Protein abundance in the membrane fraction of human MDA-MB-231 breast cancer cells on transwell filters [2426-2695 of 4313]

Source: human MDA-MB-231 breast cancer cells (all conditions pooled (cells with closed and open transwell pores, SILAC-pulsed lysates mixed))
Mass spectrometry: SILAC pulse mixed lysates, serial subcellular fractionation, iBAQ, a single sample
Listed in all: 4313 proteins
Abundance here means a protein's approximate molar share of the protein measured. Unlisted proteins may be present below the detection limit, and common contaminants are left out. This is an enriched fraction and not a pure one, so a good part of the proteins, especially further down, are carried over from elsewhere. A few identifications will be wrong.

MRTO4 mRNA turnover protein 4 homolog  17 ppm, known location: nucleus and nucleolus
TRMT10C tRNA methyltransferase 10 homolog C  17 ppm, known location: mitochondrion
CD2BP2 CD2 antigen cytoplasmic tail-binding protein 2  17 ppm, known location: cytoplasm and nucleus
NME7 Nucleoside diphosphate kinase homolog 7  17 ppm, known location: cytoplasm and cytoskeleton
ACBD7 Acyl-CoA-binding domain-containing protein 7  17 ppm
FADS2 Acyl-CoA 6-desaturase  17 ppm, known location: endoplasmic reticulum
RAB12 Ras-related protein Rab-12  17 ppm, known location: recycling endosome membrane and lysosome
CD40 Tumor necrosis factor receptor superfamily member 5  17 ppm, known location: cell membrane and secreted
ANO6 Anoctamin-6  17 ppm, known location: cell membrane
YES1 Tyrosine-protein kinase Yes  17 ppm, known location: cell membrane and cytoplasm
NDUFV3 NADH dehydrogenase [ubiquinone] flavoprotein 3, mitochondrial  17 ppm, known location: mitochondrion
MED20 Mediator of RNA polymerase II transcription subunit 20  17 ppm, known location: nucleus
SGTB Small glutamine-rich tetratricopeptide repeat-containing protein beta  17 ppm
VARS2 Valine--tRNA ligase, mitochondrial  17 ppm, known location: mitochondrion
ARHGAP18 Rho GTPase-activating protein 18  16 ppm, known location: cytoplasm
CLCN7 H(+)/Cl(-) exchange transporter 7  16 ppm, known location: lysosome
TAX1BP3 Tax1-binding protein 3  16 ppm, known location: cytoplasm and nucleus
SLC25A12 Electrogenic aspartate/glutamate antiporter SLC25A12, mitochondrial  16 ppm, known location: mitochondrion
MRPS25 Small ribosomal subunit protein mS25  16 ppm, known location: mitochondrion
UNC45A Protein unc-45 homolog A  16 ppm, known location: cytoplasm and perinuclear region
PMF1 Polyamine-modulated factor 1  16 ppm, known location: nucleus and chromosome
PYGO2 Pygopus homolog 2  16 ppm, known location: nucleus
SLC7A6OS Probable RNA polymerase II nuclear localization protein SLC7A6OS  16 ppm, known location: cytoplasm and nucleus
DNAJB12 DnaJ homolog subfamily B member 12  16 ppm, known location: endoplasmic reticulum and nucleus
XPNPEP3 Xaa-Pro aminopeptidase 3  16 ppm, known location: mitochondrion and cytoplasm
SAMHD1 Deoxynucleoside triphosphate triphosphohydrolase SAMHD1  16 ppm, known location: nucleus and chromosome
SLC39A11 Zinc transporter ZIP11  16 ppm, known location: cell membrane and nucleus
NCBP1 Nuclear cap-binding protein subunit 1  16 ppm, known location: nucleus and cytoplasm
HTATSF1 17S U2 SnRNP complex component HTATSF1  16 ppm, known location: nucleus and chromosome
GDI1 Rab GDP dissociation inhibitor alpha  16 ppm, known location: cytoplasm and Golgi
TPP2 Tripeptidyl-peptidase 2  16 ppm, known location: cytoplasm and nucleus
KPNA6 Importin subunit alpha-7  16 ppm
D2HGDH D-2-hydroxyglutarate dehydrogenase, mitochondrial  16 ppm, known location: mitochondrion
PRPSAP2 Phosphoribosyl pyrophosphate synthase-associated protein 2  16 ppm
WDR18 WD repeat-containing protein 18  16 ppm, known location: nucleus and nucleolus
ECHDC1 Ethylmalonyl-CoA decarboxylase  16 ppm, known location: cytoplasm and cytosol
ARAP1 Arf-GAP with Rho-GAP domain, ANK repeat and PH domain-containing protein 1  16 ppm, known location: cytoplasm and Golgi
PRKDC DNA-dependent protein kinase catalytic subunit  16 ppm, known location: nucleus and nucleolus
NCAPD2 Condensin complex subunit 1  16 ppm, known location: nucleus and cytoplasm
MRPS24 Small ribosomal subunit protein uS3m  16 ppm, known location: mitochondrion
UGDH UDP-glucose 6-dehydrogenase  16 ppm
MSL1 Male-specific lethal 1 homolog  16 ppm, known location: nucleus and nucleoplasm
NTMT1 N-terminal Xaa-Pro-Lys N-methyltransferase 1  16 ppm, known location: nucleus
EIF3K Eukaryotic translation initiation factor 3 subunit K  16 ppm, known location: nucleus and cytoplasm
SUPV3L1 ATP-dependent RNA helicase SUPV3L1, mitochondrial  16 ppm, known location: nucleus and mitochondrion
MAP7D1 MAP7 domain-containing protein 1  16 ppm, known location: cytoplasm and cytoskeleton
SEPTIN8 Septin-8  16 ppm, known location: cytoplasm and cytoskeleton
BLVRB Flavin reductase (NADPH)  16 ppm, known location: cytoplasm
FAHD1 Oxaloacetate tautomerase FAHD1, mitochondrial  16 ppm, known location: mitochondrion and cytoplasm
ZNRF2 E3 ubiquitin-protein ligase ZNRF2  16 ppm, known location: endosome membrane and lysosome
TPD52 Tumor protein D52  16 ppm
MBOAT2 Membrane-bound glycerophospholipid O-acyltransferase 2  16 ppm, known location: endoplasmic reticulum
LSM14B Protein LSM14 homolog B  16 ppm, known location: cytoplasm and cytoplasmic ribonucleoprotein granule
BAIAP2L1 BAR/IMD domain-containing adapter protein 2-like 1  16 ppm, known location: cytoplasm and cytoskeleton
ITPRIP Inositol 1,4,5-trisphosphate receptor-interacting protein  16 ppm, known location: cell membrane and nucleus
PSMB9 Proteasome subunit beta type-9  16 ppm, known location: cytoplasm and nucleus
UPP1 Uridine phosphorylase 1  16 ppm
SLC2A6 Solute carrier family 2, facilitated glucose transporter member 6  16 ppm, known location: lysosome
ABHD17C Alpha/beta hydrolase domain-containing protein 17C  16 ppm, known location: recycling endosome membrane and cell projection
RMDN1 Regulator of microtubule dynamics protein 1  16 ppm, known location: cytoplasm and cytoskeleton
CCNYL1 Cyclin-Y-like protein 1  16 ppm, known location: cell membrane
ISG15 Ubiquitin-like protein ISG15  16 ppm, known location: cytoplasm and secreted
SPRY2 Protein sprouty homolog 2  15 ppm, known location: cytoplasm and cytoskeleton
POLR1G DNA-directed RNA polymerase I subunit RPA34  15 ppm, known location: nucleus and nucleolus
H6PD GDH/6PGL endoplasmic bifunctional protein  15 ppm, known location: endoplasmic reticulum
PRMT5 Protein arginine N-methyltransferase 5  15 ppm, known location: cytoplasm and nucleus
VAC14 Protein VAC14 homolog  15 ppm, known location: endosome membrane and microsome membrane
SEZ6L2 Seizure 6-like protein 2  15 ppm, known location: cell membrane and endoplasmic reticulum
UBQLN2 Ubiquilin-2  15 ppm, known location: cytoplasm and nucleus
USP10 Ubiquitin carboxyl-terminal hydrolase 10  15 ppm, known location: cytoplasm and nucleus
RAB3GAP2 Rab3 GTPase-activating protein non-catalytic subunit  15 ppm, known location: cytoplasm and endoplasmic reticulum
NDE1 Nuclear distribution protein nudE homolog 1  15 ppm, known location: cytoplasm and cytoskeleton
RNPEP Aminopeptidase B  15 ppm, known location: secreted
TBK1 Serine/threonine-protein kinase TBK1  15 ppm, known location: cytoplasm
MRPS2 Small ribosomal subunit protein uS2m  15 ppm, known location: mitochondrion
CD46 Membrane cofactor protein  15 ppm, known location: cytoplasmic vesicle and secretory vesicle
ACP1 Low molecular weight phosphotyrosine protein phosphatase  15 ppm, known location: cytoplasm
FADS1 Acyl-CoA (8-3)-desaturase  15 ppm, known location: endoplasmic reticulum and mitochondrion
FARS2 Phenylalanine--tRNA ligase, mitochondrial  15 ppm, known location: mitochondrion
DERPC Decreased expression in renal and prostate cancer protein  15 ppm, known location: nucleus
MAPK14 Mitogen-activated protein kinase 14  15 ppm, known location: cytoplasm and nucleus
UBAP1 Ubiquitin-associated protein 1  15 ppm, known location: cytoplasm and cytosol
ALKBH7 Alpha-ketoglutarate-dependent dioxygenase alkB homolog 7, mitochondrial  15 ppm, known location: mitochondrion
GHDC GH3 domain-containing protein  15 ppm, known location: endoplasmic reticulum and nucleus
NDUFS2 NADH dehydrogenase [ubiquinone] iron-sulfur protein 2, mitochondrial  15 ppm, known location: mitochondrion
MUL1 Mitochondrial ubiquitin ligase activator of NFKB 1  15 ppm, known location: mitochondrion and peroxisome
UBQLN4 Ubiquilin-4  15 ppm, known location: nucleus and cytoplasm
OTUD6B Deubiquitinase OTUD6B  15 ppm
EIF1B Eukaryotic translation initiation factor 1b  15 ppm
MCMBP Mini-chromosome maintenance complex-binding protein  15 ppm, known location: nucleus
SERINC1 Serine incorporator 1  15 ppm, known location: endoplasmic reticulum
ABCB6 ATP-binding cassette sub-family B member 6  15 ppm, known location: cell membrane and mitochondrion
NUP153 Nuclear pore complex protein Nup153  15 ppm, known location: nucleus and nuclear pore complex
INPP1 Inositol polyphosphate 1-phosphatase  15 ppm
NUDT9 ADP-ribose pyrophosphatase, mitochondrial  15 ppm, known location: mitochondrion
ILKAP Integrin-linked kinase-associated serine/threonine phosphatase 2C  15 ppm, known location: cytoplasm
UBE3A Ubiquitin-protein ligase E3A  15 ppm, known location: cytoplasm and nucleus
TTC4 Tetratricopeptide repeat protein 4  15 ppm, known location: nucleus and nucleoplasm
GALNT4 Polypeptide N-acetylgalactosaminyltransferase 4  15 ppm, known location: Golgi
GYS1 Glycogen [starch] synthase, muscle  15 ppm
NIF3L1 NIF3-like protein 1  15 ppm, known location: cytoplasm and nucleus
APP Amyloid-beta precursor protein  15 ppm, known location: cell membrane and membrane
NCAPG Condensin complex subunit 3  15 ppm, known location: nucleus and cytoplasm
CA9 Carbonic anhydrase 9  15 ppm, known location: nucleus and nucleolus
PAF1 RNA polymerase II-associated factor 1 homolog  15 ppm, known location: nucleus
PDE6D Retinal rod rhodopsin-sensitive cGMP 3',5'-cyclic phosphodiesterase subunit delta  15 ppm, known location: cytoplasm and cytosol
YARS2 Tyrosine--tRNA ligase, mitochondrial  15 ppm, known location: mitochondrion
POP1 Ribonucleases P/MRP protein subunit POP1  15 ppm, known location: nucleus and nucleolus
CACUL1 CDK2-associated and cullin domain-containing protein 1  15 ppm
SGPL1 Sphingosine-1-phosphate lyase 1  15 ppm, known location: endoplasmic reticulum
UXS1 UDP-glucuronic acid decarboxylase 1  14 ppm, known location: Golgi
HINT3 Adenosine 5'-monophosphoramidase HINT3  14 ppm, known location: cytoplasm and nucleus
HEXB Beta-hexosaminidase subunit beta  14 ppm, known location: lysosome and cytoplasmic vesicle
LSR Lipolysis-stimulated lipoprotein receptor  14 ppm, known location: cell membrane and cell junction
CASP3 Caspase-3  14 ppm, known location: cytoplasm
KIRREL1 Kin of IRRE-like protein 1  14 ppm, known location: cell membrane
TRIM56 E3 ubiquitin-protein ligase TRIM56  14 ppm, known location: cytoplasm
MDFIC MyoD family inhibitor domain-containing protein  14 ppm, known location: nucleus and nucleolus
TCERG1 Transcription elongation regulator 1  14 ppm, known location: nucleus
GCN1 Stalled ribosome sensor GCN1  14 ppm, known location: cytoplasm
RPA3 Replication protein A 14 kDa subunit  14 ppm, known location: nucleus
PLEKHF1 Pleckstrin homology domain-containing family F member 1  14 ppm, known location: nucleus and cytoplasm
DHRS7B Dehydrogenase/reductase SDR family member 7B  14 ppm, known location: endoplasmic reticulum
CORO7 Coronin-7  14 ppm, known location: Golgi and cytoplasmic vesicle
BCL9L B-cell CLL/lymphoma 9-like protein  14 ppm, known location: nucleus
UBE2J1 Ubiquitin-conjugating enzyme E2 J1  14 ppm, known location: endoplasmic reticulum
TXLNG Gamma-taxilin  14 ppm, known location: nucleus and cytoplasm
FAT1 Protocadherin Fat 1  14 ppm, known location: cell membrane and nucleus
APBB1IP Amyloid beta A4 precursor protein-binding family B member 1-interacting protein  14 ppm, known location: cell membrane and cell projection
NT5DC3 5'-nucleotidase domain-containing protein 3  14 ppm
THUMPD1 THUMP domain-containing protein 1  14 ppm
PAK4 Serine/threonine-protein kinase PAK 4  14 ppm, known location: cytoplasm
RNF214 RING finger protein 214  14 ppm
BUD31 Protein BUD31 homolog  14 ppm, known location: nucleus
PAPOLA Poly(A) polymerase alpha  14 ppm, known location: cytoplasm and nucleus
PPWD1 Peptidylprolyl isomerase domain and WD repeat-containing protein 1  14 ppm, known location: nucleus
SPRYD4 SPRY domain-containing protein 4  14 ppm
LAMTOR3 Ragulator complex protein LAMTOR3  14 ppm, known location: late endosome membrane
WDR11 WD repeat-containing protein 11  14 ppm, known location: cytoplasm and cytoskeleton
NHLRC2 NHL repeat-containing protein 2  14 ppm, known location: cytoplasm and cytosol
VPS37A Vacuolar protein sorting-associated protein 37A  14 ppm, known location: late endosome membrane and nucleus
HSP90AB2P Putative heat shock protein HSP 90-beta 2  14 ppm, known location: cytoplasm
CUSTOS Protein CUSTOS  14 ppm, known location: nucleus
UQCRQ Cytochrome b-c1 complex subunit 8  14 ppm, known location: mitochondrion
POLR2M DNA-directed RNA polymerase II subunit GRINL1A, isoforms 4/5  14 ppm
EOGT EGF domain-specific O-linked N-acetylglucosamine transferase  14 ppm, known location: endoplasmic reticulum
GLMN Glomulin  14 ppm
SEC31A Protein transport protein Sec31A  14 ppm, known location: cytoplasm and cytoplasmic vesicle
AGRN Agrin  14 ppm, known location: secreted and extracellular space
CLIC6 Chloride intracellular channel protein 6  14 ppm, known location: cytoplasm and cell membrane
MTIF2 Translation initiation factor IF-2, mitochondrial  14 ppm, known location: mitochondrion
TMED4 Transmembrane emp24 domain-containing protein 4  14 ppm, known location: endoplasmic reticulum
MTCH1 Mitochondrial carrier homolog 1  14 ppm, known location: mitochondrion
MID1 E3 ubiquitin-protein ligase Midline-1  14 ppm, known location: cytoplasm and cytoskeleton
SEC63 Translocation protein SEC63 homolog  14 ppm, known location: endoplasmic reticulum
IPO7 Importin-7  14 ppm, known location: cytoplasm and nucleus
NUP62 Nuclear pore glycoprotein p62  14 ppm, known location: nucleus and nuclear pore complex
PLCB3 1-phosphatidylinositol 4,5-bisphosphate phosphodiesterase beta-3  14 ppm, known location: cytoplasm and membrane
APOOL MICOS complex subunit MIC27  14 ppm, known location: mitochondrion
HSD17B7 3-keto-steroid reductase/17-beta-hydroxysteroid dehydrogenase 7  14 ppm, known location: endoplasmic reticulum
DNM1L Dynamin-1-like protein  14 ppm, known location: cytoplasm and cytosol
ATXN10 Ataxin-10  14 ppm, known location: cytoplasm and perinuclear region
BLOC1S3 Biogenesis of lysosome-related organelles complex 1 subunit 3  14 ppm, known location: cytoplasm
ANLN Anillin  14 ppm, known location: nucleus and cytoplasm
WDFY1 WD repeat and FYVE domain-containing protein 1  14 ppm, known location: early endosome
STX16 Syntaxin-16  14 ppm, known location: Golgi and cytoplasm
REPS1 RalBP1-associated Eps domain-containing protein 1  14 ppm, known location: membrane and clathrin-coated pit
QPCTL Glutaminyl-peptide cyclotransferase-like protein  14 ppm, known location: Golgi
SEH1L Nucleoporin SEH1  14 ppm, known location: chromosome and centromere
METAP1 Methionine aminopeptidase 1  14 ppm, known location: cytoplasm
WDR77 Methylosome protein WDR77  14 ppm, known location: nucleus and cytoplasm
EPCAM Epithelial cell adhesion molecule  14 ppm, known location: lateral cell membrane and cell junction
ARL3 ADP-ribosylation factor-like protein 3  13 ppm, known location: Golgi and cytoplasm
IKBKG NF-kappa-B essential modulator  13 ppm, known location: cytoplasm and nucleus
DHX16 Pre-mRNA-splicing factor ATP-dependent RNA helicase DHX16  13 ppm, known location: nucleus and nucleoplasm
COMMD6 COMM domain-containing protein 6  13 ppm, known location: nucleus and cytoplasm
SLC9A7 Sodium/hydrogen exchanger 7  13 ppm, known location: Golgi and recycling endosome membrane
NIPAL3 NIPA-like protein 3  13 ppm, known location: membrane
FECH Ferrochelatase, mitochondrial  13 ppm, known location: mitochondrion
EPN2 Epsin-2  13 ppm, known location: cytoplasm and cytoplasmic vesicle
MFSD4B Sodium-dependent glucose transporter 1  13 ppm, known location: apical cell membrane
PPP4R3A Serine/threonine-protein phosphatase 4 regulatory subunit 3A  13 ppm, known location: cytoplasm and cytoskeleton
HAUS8 HAUS augmin-like complex subunit 8  13 ppm, known location: cytoplasm and cytoskeleton
FAM177A1 Protein FAM177A1  13 ppm
COX7A2 Cytochrome c oxidase subunit 7A2, mitochondrial  13 ppm, known location: mitochondrion
CRKL Crk-like protein  13 ppm
SORD Sorbitol dehydrogenase  13 ppm, known location: mitochondrion and cell projection
C11orf98 Uncharacterized protein C11orf98  13 ppm
GNAQ Guanine nucleotide-binding protein G(q) subunit alpha  13 ppm, known location: cell membrane and Golgi
GTPBP6 Putative GTP-binding protein 6  13 ppm
TUBB4A Tubulin beta-4A chain  13 ppm, known location: cytoplasm and cytoskeleton
ZFAND3 AN1-type zinc finger protein 3  13 ppm
PRORP Mitochondrial ribonuclease P catalytic subunit  13 ppm, known location: mitochondrion
AK6 Adenylate kinase isoenzyme 6  13 ppm, known location: cytoplasm and nucleus
PPID Peptidyl-prolyl cis-trans isomerase D  13 ppm, known location: cytoplasm and nucleus
CHMP7 Charged multivesicular body protein 7  13 ppm, known location: cytoplasm and nucleus
RRAD GTP-binding protein RAD  13 ppm, known location: cell membrane
PACS1 Phosphofurin acidic cluster sorting protein 1  13 ppm, known location: Golgi
WIPI2 WD repeat domain phosphoinositide-interacting protein 2  13 ppm, known location: preautophagosomal structure membrane
TAF10 Transcription initiation factor TFIID subunit 10  13 ppm, known location: nucleus
PLP2 Proteolipid protein 2  13 ppm, known location: membrane
GSK3A Glycogen synthase kinase-3 alpha  13 ppm
HBS1L HBS1-like protein  13 ppm, known location: cytoplasm
SEC16A Protein transport protein Sec16A  13 ppm, known location: endoplasmic reticulum and Golgi
DCAF7 DDB1- and CUL4-associated factor 7  13 ppm, known location: cytoplasm and nucleus
FAHD2A/FAHD2B Oxaloacetate tautomerase FAHD2A, mitochondrial  13 ppm, known location: mitochondrion
ZC3H4 Zinc finger CCCH domain-containing protein 4  13 ppm, known location: chromosome
UCHL5 Ubiquitin carboxyl-terminal hydrolase isozyme L5  13 ppm, known location: cytoplasm and nucleus
ATG9A Autophagy-related protein 9A  13 ppm, known location: preautophagosomal structure membrane and cytoplasmic vesicle
TNIP1 TNFAIP3-interacting protein 1  13 ppm, known location: cytoplasm and nucleus
MRPL37 Large ribosomal subunit protein mL37  13 ppm, known location: mitochondrion
IPO5 Importin-5  13 ppm, known location: cytoplasm and nucleus
DNAAF5 Dynein axonemal assembly factor 5  13 ppm, known location: cytoplasm and dynein axonemal particle
NR3C1 Glucocorticoid receptor  13 ppm, known location: cytoplasm and nucleus
CKAP5 Cytoskeleton-associated protein 5  13 ppm, known location: cytoplasm and cytoskeleton
PDCD4 Programmed cell death protein 4  13 ppm, known location: nucleus and cytoplasm
C1orf174 UPF0688 protein C1orf174  13 ppm, known location: nucleus
L2HGDH L-2-hydroxyglutarate dehydrogenase, mitochondrial  13 ppm, known location: mitochondrion
OGT UDP-N-acetylglucosamine--peptide N-acetylglucosaminyltransferase 110 kDa subunit  13 ppm, known location: nucleus and cytoplasm
DCAF16 DDB1- and CUL4-associated factor 16  13 ppm, known location: nucleus
FMNL1 Formin-like protein 1  13 ppm, known location: cytoplasm and cell membrane
OSGEP tRNA N6-adenosine threonylcarbamoyltransferase  13 ppm, known location: cytoplasm and nucleus
RBM33 RNA-binding protein 33  13 ppm, known location: nucleus and cytoplasm
ANAPC10 Anaphase-promoting complex subunit 10  13 ppm
IPO9 Importin-9  13 ppm, known location: cytoplasm and nucleus
OCRL Inositol polyphosphate 5-phosphatase OCRL  13 ppm, known location: cytoplasmic vesicle and phagosome membrane
DCTN4 Dynactin subunit 4  13 ppm, known location: cytoplasm and cytoskeleton
FGFR1OP2 FGFR1 oncogene partner 2  13 ppm, known location: cytoplasm
PTK2 Focal adhesion kinase 1  13 ppm, known location: cell junction and focal adhesion
TRIM16 Tripartite motif-containing protein 16  13 ppm, known location: cytoplasm
STAM Signal transducing adapter molecule 1  13 ppm, known location: cytoplasm and early endosome membrane
MTA2 Metastasis-associated protein MTA2  13 ppm, known location: nucleus
RNF114 E3 ubiquitin-protein ligase RNF114  13 ppm, known location: cytoplasm and nucleus
GCC2 GRIP and coiled-coil domain-containing protein 2  13 ppm, known location: cytoplasm and Golgi
UBE2O (E3-independent) E2 ubiquitin-conjugating enzyme  13 ppm, known location: cytoplasm and nucleus
NFATC2 Nuclear factor of activated T-cells, cytoplasmic 2  13 ppm, known location: cytoplasm and nucleus
GSR Glutathione reductase, mitochondrial  12 ppm, known location: mitochondrion and cytoplasm
TBC1D5 TBC1 domain family member 5  12 ppm, known location: endosome membrane and cytoplasmic vesicle
TRIM26 Tripartite motif-containing protein 26  12 ppm, known location: cytoplasm and nucleus
FYCO1 FYVE and coiled-coil domain-containing protein 1  12 ppm, known location: cytoplasmic vesicle and autophagosome
TMEM259 Membralin  12 ppm, known location: endoplasmic reticulum
RNASEH2C Ribonuclease H2 subunit C  12 ppm, known location: nucleus
GFUS GDP-L-fucose synthase  12 ppm
DUSP12 Dual specificity protein phosphatase 12  12 ppm, known location: nucleus and cytoplasm
RPP38 Ribonuclease P protein subunit p38  12 ppm, known location: nucleus and nucleolus
RBM12 RNA-binding protein 12  12 ppm, known location: nucleus
TNFSF10 Tumor necrosis factor ligand superfamily member 10  12 ppm, known location: cell membrane and secreted
DHTKD1 2-oxoadipate dehydrogenase complex component E1  12 ppm, known location: mitochondrion
CDC42BPA Serine/threonine-protein kinase MRCK alpha  12 ppm, known location: cytoplasm and cell projection
TEX2 Testis-expressed protein 2  12 ppm, known location: endoplasmic reticulum and nucleus
POSTN Periostin  12 ppm, known location: Golgi and secreted
PAFAH1B1 Platelet-activating factor acetylhydrolase IB subunit beta  12 ppm, known location: cytoplasm and cytoskeleton
WBP11 WW domain-binding protein 11  12 ppm, known location: nucleus and cytoplasm
TRABD TraB domain-containing protein  12 ppm
KCMF1 E3 ubiquitin-protein ligase KCMF1  12 ppm, known location: cytoplasm and late endosome
NUP85 Nuclear pore complex protein Nup85  12 ppm, known location: nucleus and nuclear pore complex
PNN Pinin  12 ppm, known location: nucleus and cell junction
P4HTM Transmembrane prolyl 4-hydroxylase  12 ppm, known location: endoplasmic reticulum
RAVER1 Ribonucleoprotein PTB-binding 1  12 ppm, known location: nucleus and cytoplasm
CDK5 Cyclin-dependent kinase 5  12 ppm, known location: cytoplasm and nucleus
DNPEP Aspartyl aminopeptidase  12 ppm, known location: cytoplasm
ATP5PB ATP synthase peripheral stalk subunit b, mitochondrial  12 ppm, known location: mitochondrion
SNRNP200 U5 small nuclear ribonucleoprotein 200 kDa helicase  12 ppm, known location: nucleus
TDRKH Tudor and KH domain-containing protein  12 ppm, known location: cytoplasm and mitochondrion
SLC27A1 Long-chain fatty acid transport protein 1  12 ppm, known location: cell membrane and endomembrane system
TCEA1 Transcription elongation factor A protein 1  12 ppm, known location: nucleus
PTCD1 Pentatricopeptide repeat-containing protein 1, mitochondrial  12 ppm, known location: mitochondrion
MICU1 Calcium uptake protein 1, mitochondrial  12 ppm, known location: mitochondrion
GBF1 Golgi-specific brefeldin A-resistance guanine nucleotide exchange factor 1  12 ppm, known location: Golgi and endoplasmic reticulum
ARPIN Arpin  12 ppm, known location: cell projection and lamellipodium